== ACKR2 – Atypical chemokine receptor 2, Homo sapiens [O00590] ==

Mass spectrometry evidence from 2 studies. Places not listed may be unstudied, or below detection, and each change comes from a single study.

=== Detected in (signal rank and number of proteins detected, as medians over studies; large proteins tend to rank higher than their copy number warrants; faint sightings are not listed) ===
- BT-20 cells; no. 5200 of 8100 (1 study)

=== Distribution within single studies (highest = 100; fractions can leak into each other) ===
- HCC1954 cells 100, HCC70 cells 49, HCC1937 cells 48, HCC1187 cells 42, down to LCC2 cells 22
- BT-20 cells 100, CAL-51 cells 31, HCC1143 cells 31, HCC1419 cells 30, down to MCF7 cells 22